ECM1 ECM1 protein, Bos taurus

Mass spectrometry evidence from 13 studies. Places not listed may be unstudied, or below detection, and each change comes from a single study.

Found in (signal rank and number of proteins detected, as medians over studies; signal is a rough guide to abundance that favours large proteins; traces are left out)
- rumen epithelium  no. 240 of 3000 (1 study)
- blood plasma  no. 95 of 180 (1 study)
- oocytes  no. 240 of 560 (1 study)
- milk  no. 220 of 410 (1 study)
- milk (Bos mutus with Bos taurus)  no. 240 of 410 (1 study)
- vitreous humor  no. 630 of 1200 (1 study)
- cumulus cells  no. 930 of 2100 (1 study)
- kidney  no. 2900 of 5200 (1 study)
- testis  no. 2700 of 4400 (1 study)

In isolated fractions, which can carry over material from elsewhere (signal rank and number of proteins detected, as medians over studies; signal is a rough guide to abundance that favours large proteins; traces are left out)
- ovarian cortex, decellularized extracellular matrix  no. 140 of 1900 (1 study)
- endometrium, decellularized extracellular matrix  no. 170 of 1900 (1 study)
- blood serum, filter-retained particles  no. 160 of 1100 (1 study)
- ovarian medulla, decellularized extracellular matrix  no. 250 of 2200 (1 study)
- oviduct, decellularized extracellular matrix  no. 300 of 2500 (1 study)
- milk, extracellular vesicles  no. 150 of 490 (1 study)

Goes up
- TNFα/IL-6/sIL-6R cytokines vs untreated, in culture medium of knee articular cartilage explants from 1-2-week-old calves: 150× (n=3)
- injury plus cytokines vs untreated, in culture medium of knee articular cartilage explants from 1-2-week-old calves: 220× (n=3)
- dexamethasone vs untreated, in culture medium of knee articular cartilage explants from 1-2-week-old calves: 3.4× (n=3)
- dexamethasone vs none, both after mechanical injury, in culture medium of knee articular cartilage explants from 1-2-week-old calves: 4.4× (n=3)
- dexamethasone vs none, both with injury plus cytokines, in culture medium of knee articular cartilage explants from 1-2-week-old calves: 2× (n=3)

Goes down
- high plane of nutrition vs moderate plane of nutrition, in anterior pituitary gland of 21-week-old Angus heifer calves: 1.5× (n=12)